Title: Cdk3 (Cyclin-dependent kinase 3) in Mus musculus

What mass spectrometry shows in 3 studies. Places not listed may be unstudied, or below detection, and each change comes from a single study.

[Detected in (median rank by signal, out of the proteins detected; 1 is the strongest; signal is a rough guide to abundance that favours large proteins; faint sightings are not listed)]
Th17 cells  no. 2100 of 3100 (1 study)

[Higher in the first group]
anti-THSD7A IgG vs control IgG, in wild-type mice, in isolated glomeruli of mice: 1.8× (n=7)

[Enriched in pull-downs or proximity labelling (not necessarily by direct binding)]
APEX2-CDK3 proximity labeling vs control AAV, in biotin-phenol proximity-labeled streptavidin pull-downs from AAV-infected primary mouse cortical neurons: 14× (n=3)